Drosophila melanogaster Xpd – General transcription and DNA repair factor IIH helicase subunit XPD [Q7KVP9]

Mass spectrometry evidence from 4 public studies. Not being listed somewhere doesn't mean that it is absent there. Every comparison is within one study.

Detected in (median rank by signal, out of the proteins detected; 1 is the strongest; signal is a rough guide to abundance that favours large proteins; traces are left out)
- S2R+ cells	#2700 of 4200 (1 study)

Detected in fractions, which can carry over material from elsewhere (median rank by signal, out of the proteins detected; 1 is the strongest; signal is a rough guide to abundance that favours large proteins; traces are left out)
- embryo, nucleus	#920 of 3600 (1 study)
- Kc167 cells, nucleus	#960 of 3600 (1 study)

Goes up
- Fl(2)d knockdown vs lacZ control knockdown, in Drosophila S2R+ cells: 1.8-fold (n=4)

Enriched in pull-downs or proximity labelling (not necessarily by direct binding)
- H2A.Z-FlagHA pull-down vs control pull-down, in anti-FLAG pull-downs from Drosophila melanogaster ovaries: quantified only in H2A.Z bait (n=3)